# INP2 – Inheritance of peroxisomes protein 2, Saccharomyces cerevisiae

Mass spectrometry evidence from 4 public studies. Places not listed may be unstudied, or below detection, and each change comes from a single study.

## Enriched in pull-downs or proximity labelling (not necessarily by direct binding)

  streptavidin pull-downs from Saccharomyces cerevisiae cells overexpressing Pex3 under the TEF1 promoter, grown in YPAD with biotin | Pex3-TurboID pull-down vs control without TurboID, both with 100 µM biotin for 3 h | quantified only in Pex3-TurboID (n=3)
  streptavidin pull-downs of desthiobiotin-labeled proteins from Saccharomyces cerevisiae cells | DestniID-Odc1 proximity labeling vs empty-vector control | quantified only in DestniID-Odc1 (n=3)

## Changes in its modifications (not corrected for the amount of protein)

  S460 phosphorylation (Q03824): Saccharomyces cerevisiae wild-type cells grown in synthetic dextrose complete medium | nitrogen starvation vs exponential growth, wild type | 1.7× lower (n=6)
  S519 phosphorylation (Q03824): Saccharomyces cerevisiae wild-type cells grown in synthetic dextrose complete medium | nitrogen starvation vs exponential growth, wild type | 2.1× lower (n=6)
  S549 phosphorylation (Q03824): Saccharomyces cerevisiae cells grown in SD medium | heat shock vs exponential growth, both untreated | quantified only in exponential untreated (n=3)
  S549 phosphorylation (Q03824): Saccharomyces cerevisiae wild-type cells grown in synthetic dextrose complete medium | nitrogen starvation vs exponential growth, wild type | 1.6× lower (n=6)
  S617 phosphorylation (Q03824): Saccharomyces cerevisiae wild-type cells grown in synthetic dextrose complete medium | nitrogen starvation vs exponential growth, wild type | 1.6× lower (n=6)
  S648 phosphorylation (Q03824): Saccharomyces cerevisiae wild-type cells grown in synthetic dextrose complete medium | nitrogen starvation vs exponential growth, wild type | 1.6× lower (n=6)
  S681 phosphorylation (Q03824): Saccharomyces cerevisiae wild-type cells grown in synthetic dextrose complete medium | nitrogen starvation vs exponential growth, wild type | 1.7× lower (n=6)